# myhz1.1l Myosin heavy chain, fast skeletal muscle in Danio rerio [A0A8M9PJW6]

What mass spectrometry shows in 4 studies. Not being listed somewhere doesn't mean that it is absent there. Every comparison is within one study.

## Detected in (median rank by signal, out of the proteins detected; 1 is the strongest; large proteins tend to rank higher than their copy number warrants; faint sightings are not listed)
liver  rank 67 of 700 (1 study)
embryo  rank 370 of 1500 (1 study)
eye  rank 300 of 560 (1 study)
sperm  rank 2000 of 4700 (1 study)